## NQO1 (NAD(P)H dehydrogenase [quinone] 1) in Bos taurus [A0AAA9TJ11]

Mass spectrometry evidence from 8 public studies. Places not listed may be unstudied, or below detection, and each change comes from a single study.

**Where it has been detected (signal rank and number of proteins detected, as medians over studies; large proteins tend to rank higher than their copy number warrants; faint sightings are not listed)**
submandibular gland — rank 270 of 3100 (1 study)
kidney — rank 800 of 5200 (1 study)
vitreous humor — rank 420 of 1200 (1 study)
anterior pituitary — rank 1100 of 3800 (1 study)
arcuate nucleus — rank 1400 of 4300 (1 study)
rumen epithelium — rank 1600 of 3000 (1 study)

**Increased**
conventional differentiation medium vs undifferentiated myoblasts in myoblast medium, in primary bovine myoblast lines derived from skeletal muscle and expanded in culture: 1.5× (n=2)

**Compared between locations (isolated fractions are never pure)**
endometrium vs oviduct, in Bos taurus decellularized extracellular matrix: 2.1× lower (n=10)